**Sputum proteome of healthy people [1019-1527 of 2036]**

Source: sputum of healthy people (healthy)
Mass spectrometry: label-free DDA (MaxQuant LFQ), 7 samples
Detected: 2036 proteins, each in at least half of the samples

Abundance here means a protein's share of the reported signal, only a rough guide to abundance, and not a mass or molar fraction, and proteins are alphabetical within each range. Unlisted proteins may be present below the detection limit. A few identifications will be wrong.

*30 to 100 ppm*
COASY
GBE1
HSPA13
LASP1
PCYOX1
POR
SEC23A
UGDH

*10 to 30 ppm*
ABCE1
ABI1
ABLIM1
ACAA2
ACAD9
ACBD3
ACO1
ACTR1A
ACTR1B
ADH5
ADISSP
ADK
ADRM1
ADSS2
AFDN
AFM
AK2
AK3
ALAD
ALDH1A3
ALDH1B1
AMPD3
AMY2B
ANKRD22
ANP32B
AP1G1
AP2B1
AP3D1
APCS
APOA2
APOC1
APPL1
ARF5
ARHGAP25
ARHGEF10L
ARPC5L
ARSA
ATG3
ATP1B3
ATP2A3
ATP5F1C
ATP5ME
ATP6AP2
ATP6V1C1
ATP6V1E1
ATP6V1H
B4GALT1
BABAM2
BDH1
BIN2
BPIFB4
BROX
BST1
C16orf89
C1GALT1C1
C1R
C1S
C2
C4B
CA1
CA2
CAB39
CACYBP
CAMK2G
CASP14
CD44
CDA
CERT1
CFAP52
CFI
CHMP1B
CHP1
CKB
CLIP1
CLN5
CLTA
CNN2
COMMD9
COMT
COPB1
COPE
COPG1
COPG2
CORO1B
COX5A
CPNE1
CPT2
CRYBG2
CRYZ
CSK
CSNK2A1/CSNK2A3
CSRP1
CYB5A
CYB5R1
CYBA
CYCS
CYFIP1
CYP4F3
CYTH1
DCTN1
DCTN3
DCTN5
DCXR
DDAH2
DDB1
DDX1
DDX6
DEK
DHX15
DHX9
DLAT
DLST
DNAH9
DPP3
DRG1
DSC3
DYNLRB1/DYNLRB2
DYNLT1
ECH1
ECHS1
EEF1E1
EFEMP1
EGF
EIF2S3/EIF2S3B
EIF3B
EIF3C/EIF3CL
EIF3E
EIF3F
EIF3M
EIF4A3
EIF4G1
EIF4G2
ELOC
ELOVL1
EML2
EPRS1
ERICH3
ESD
ETF1
ETFB
F5
FAHD1
FAM83H
FARSA
FARSB
FCGR3A
FCN1
FGR
FIS1
FKBP2
FKBP3
FKBP4
FLG
FSCN1
FSTL1
FTL
GALE
GALNS
GALNT1
GALNT3
GALNT6
GART
GBA1
GCN1
GDPD3
GFPT1
GGCT
GGT6
GIPC1
GLG1
GLIPR2
GMIP
GMPPA
GNA11
GNAI3
GNB1
GNPDA1
GNPTG
GNS
GOLT1B
GPD2
GPX4
GRB2
GRHPR
GSPT1/GSPT2
GSS
GSTK1
GSTM1
GUSB
H1-10
H6PD
HARS1
HCFC1
HCLS1
HIBCH
HLA-A
HLA-DRB1
HMGCS1
HMOX2
HNRNPF
HNRNPH2
HNRNPH3
HNRNPL
HNRNPR
HNRNPUL1
HNRNPUL2
HPRT1
HSD17B11
HSPA2
HSPB8
IARS1
ICAM3
IDUA
IFT56
IGHV3-30-5/IGHV3-30/IGHV3-23
IGLV3-16
IL18
ILF2
ILF3
IMPA2
IMPDH2
INPP1
IPO5
IQGAP2
IST1
JAK1
KCTD12
KPNA4
KRAS
KRT23
KRT36
LAP3
LARS1
LBP
LBR
LFNG
LGALS1
LGALSL
LGMN
LMO7
LNPK
LRBA
LRPPRC
LRRC47
LRRC57
LRRC59
LSM2
LSR
LY6G6C
LYN
LYPLA1
MAN1A1
MAP2K1
MAPK1
MAPK13
MAPK14
MAPK3
MAPRE1
MARCKS
MARS1
MAT2A
MATR3
MCEMP1
MCFD2
MDK
ME1
ME2
MGAM
MME
MOB1A/MOB1B
MOGS
MYO18A
MYO1C
MYO1D
MYO5B
NACA
NANS
NAP1L1
NAP1L4
NAPRT
NARS1
NAXE
NCEH1
NCKAP1
NDUFA10
NDUFA12
NDUFA13
NDUFA8
NDUFA9
NDUFB9
NDUFS2
NDUFS3
NDUFV2
NIBAN1
NIPSNAP3A
NIT2
NME3
NMES1
NOMO2/NOMO1/NOMO3
NONO
NQO1
NSFL1C
NUDT5
NUP205
OS9
OXCT1
PAICS
PARP4
PDCD10
PDCD6
PDGFC
PDHB
PEA15
PGRMC1
PGRMC2
PITPNA
PLA2G4B
PLCD1
PLSCR1
PMM2
PMVK
PON1
PPA2
PPIF
PPP1CB
PPP2R2A/PPP2R2D
PPP2R5A
PPP3CA
PPP3CB
PRAM1
PRCP
PREP
PSMA2
PSMB1
PSMB4
PSMB6
PSMB7
PSMB9
PSMC1
PSMC4
PSMC5
PSMD12
PSMD14
PSMD2
PSMD6
PSMD8
PSMF1
PTPA
PTPRC
QARS1
RAB11FIP1
RAB18
RAB25
RAB5B
RAB8A
RAP1A
RARRES1
RARS1
RBMX/RBMXL2
RELCH
RETN
RNASE2
RPIA
RPL10
RPL30
RPL36
RPL38
RPL9
RPS17
RPS23
RPS24
RPTN
RRBP1
RSPH9
RTCB
RTN1
RTN3
RUVBL1
RUVBL2
SACM1L
SAE1
SARG
SBDS
SCPEP1
SDCBP2
SDHA
SDR16C5
SEC23B
SEC24C
SEC61A1
SEC61G
SEPTIN2
SEPTIN6
SEPTIN9
SERBP1
SERPINA4
SERPINA6
SERPINB10
SERPIND1
SET/SETSIP
SH3BGRL
SH3GL1
SH3GLB1
SHMT1
SIAE
SIRPA
SKP1
SLC25A11
SLC25A24
SLC44A2
SMPDL3A
SND1
SNRPB/SNRPN
SNRPD1
SNX1
SNX3
SPCS3
SPINT1
SPTBN1
SPTBN2
SRP9
SRSF7
SSBP1
SSR1
SSR4
STAT1
STEAP4
STK24
STK38
STK4
STMN1
STT3A
SUCLG2
SUGT1
SURF4
SYNGR2
SYTL1
TACSTD2
TAF15/FUS
TARDBP
TBCA
TBXAS1
TECR
TFRC
TGFBI
TIMP2
TJP1
TJP2
TM9SF3
TMC4
TMCO1
TMED10
TMED2
TMED5
TMEM132A
TMEM198
TMEM33
TMEM43
TMT1A
TMX1
TOLLIP
TOMM22
TOR1AIP1
TP53I3
TPD52
TPD52L2
TPRG1
TRIM16/TRIM16L
TRIM25
TSG101
TST
TSTD1
TUBB2A/TUBB2B
TXNRD1
U2AF2
UBA6
UBE2G1
UBE2K
UBE2L3/UBE2L5
UBE2M
UBXN1
UFL1
UFM1
UQCRC1
UQCRC2
UQCRFS1/UQCRFS1P1
USO1
VAMP8
VARS1
VASP
VDAC3
VMO1
VNN2
VPS26A
VPS28
VPS29
VPS37B
WARS1
WASHC4
XPNPEP1
ZYX